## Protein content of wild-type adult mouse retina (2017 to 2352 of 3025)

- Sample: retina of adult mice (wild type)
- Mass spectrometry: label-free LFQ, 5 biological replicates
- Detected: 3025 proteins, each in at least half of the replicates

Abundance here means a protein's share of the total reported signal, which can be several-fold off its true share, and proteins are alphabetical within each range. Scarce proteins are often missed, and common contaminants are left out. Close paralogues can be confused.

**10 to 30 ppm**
- Abcb7
- Abi2
- Acaca
- Ache
- Acot11
- Actr10
- Agap1
- Agfg1
- Ago1/Ago3
- Aldh4a1
- Ampd2
- Anxa4
- Ap2s1
- Aplp2
- Arhgap32
- Arhgap44
- Ark2n
- Armc1
- Arpc5
- Arsb
- Atcay
- Atg3
- Atp6ap1
- Atxn10
- Bag1
- Bag5
- Bbs7
- Bcam
- Bles03
- Bltp1
- Bphl
- Brd2
- Brk1
- Btbd8
- Bud31
- C1qbp
- Calcoco1
- Cap2
- Carhsp1
- Cartpt
- Cat
- Cbr4
- Ccdc92
- Cd200
- Cd2bp2
- Cd81
- Cep135
- Chchd4
- Chgb
- Ckm
- Clasp1
- Clic4
- Clns1a
- Clpp
- Cmtm4
- Cmtr1
- Cnbp
- Cnp
- Cnpy3
- Coa3
- Coro7
- Cox4i2
- Crlf3
- Crybb1
- Cryl1
- Cul1
- Cul4a
- Czib
- Dag1
- Dclk2
- Dcun1d1
- Dffa
- Dguok
- Dis3
- Dnajb2
- Dnajb4
- Dnajc7
- Drg1
- Dtna
- Ecsit
- Ehd1
- Ehd4
- Eif1b
- Eif2b5
- Emc2
- Emc7
- Epb41l5
- Epn2
- Ergic1
- Ethe1
- Evl
- Exosc10
- Exosc3
- Fahd1
- Fam107b
- Fbll1
- Flot1
- Fmn2
- Fmr1
- Fn3k
- Fnbp1
- Frg1
- Fto
- Gabbr1
- Gabpa
- Gabpb1
- Gabrb3
- Gak
- Gar1
- Gclc
- Gde1
- Gdpd1
- Gfm1
- Gipc1
- Glrx5
- Gmpr
- Gnai1
- Gpd1l
- Gpd2
- Gpkow
- Gpr158
- Grip1
- Grm2
- Gss
- Gstt3
- Gstz1
- Guca1b
- Gucy2f
- Habp4
- Hebp1
- Hivep3
- Homer1
- Hpf1
- Hras
- Hycc2
- Iars1
- Ide
- Idi1
- Iglon5
- Ints3
- Iqgap1
- Isoc1
- Itgav
- Iws1
- Jpt1
- Kbtbd11
- Kcnd3
- Kif3b
- Klc3
- Larp7
- Lsm12
- Lsm5
- Lzic
- Maoa
- Map1s
- Mbd2
- Mcts1/Mcts2
- Mesd
- Mfn2
- Mia3
- Mink1
- Mix23
- Mmab
- Mpdz
- Mrps23
- Mrrf
- Mtarc2
- Mtfp1
- Mtor
- Mtss2
- Mycbp
- Mydgf
- Myof
- Naga
- Nasp
- Ncbp2
- Ncbp3
- Ncdn
- Ndrg4
- Ndufa11
- Nedd4l
- Nefh
- Nenf
- Neo1
- Nfyc
- Nlgn2
- Nlgn3
- Nop16
- Nudt5
- Nudt9
- Nup214
- Nup35
- Nxnl1
- Osbp
- Otx2/Otx1
- P33monox
- Paf1
- Pam16
- Pank4
- Pbdc1
- Pccb
- Pcna
- Pcyt2
- Pdcl
- Pde1b
- Pde6c
- Pdxdc1
- Pdzd11
- Pgrmc2
- Phc2
- Phf24
- Phgdh
- Pithd1
- Pitpnb
- Plin3
- Pmm1
- Pmpca
- Polr2j
- Ppif
- Ppil4
- Ppp2r2a
- Ppp4r2
- Praf2
- Prep
- Prkce
- Prkrip1
- Prmt5
- Prpf4
- Prpsap1
- Prune1
- Psmb3
- Psme3
- Psme3ip1
- Psph
- Pts
- Pycr2
- Pym1
- Qki
- Rab35
- Rab3ip
- Rab4b
- Rabgap1
- Ralyl
- Rbm26
- Rbm7
- Rbx1
- Relch
- Rgs7
- Rhob
- Rnf40
- Rpa1
- Rpe
- Rpl36a
- Rprd1a
- Rsrc2
- Rtf1
- S100a6
- Sbspon
- Scaf8
- Scamp3
- Scarb2
- Scly
- Sec31b
- Sel1l
- Setd7
- Sh3gl1
- Sin3a
- Slc25a25
- Slc27a4
- Slc35f3
- Slc39a7
- Slc4a8
- Slc7a5
- Slc8a3
- Smap2
- Smug1
- Snapin
- Sphkap
- Sqstm1
- Src
- Srgap3
- Srp68
- Srp9
- Srpk2
- Stag1
- Stat1
- Strn4
- Stt3b
- Stx16
- Stx1a
- Stxbp5
- Suox
- Sympk
- Syn3
- Syne2
- Syngr3
- Taco1
- Taok3
- Tbc1d10b
- Tbcc
- Them6
- Timm50
- Tmed9
- Tmem201
- Tmem30a
- Tns3
- Tpbg
- Trap1
- Trim3
- Ttc1
- Ttll12
- Txndc17
- Txndc5
- Uba5
- Ube2d2
- Ublcp1
- Ubqln4
- Ubr4
- Urod
- Usp10
- Usp19
- Usp39
- Vax2
- Vcpip1
- Vps25
- Vps37c
- Vps45
- Wdfy1
- Wdr13
- Wipf2
- Wtap
- Yy1
- Zcchc8
- Znf143
- Znf326
- Zranb2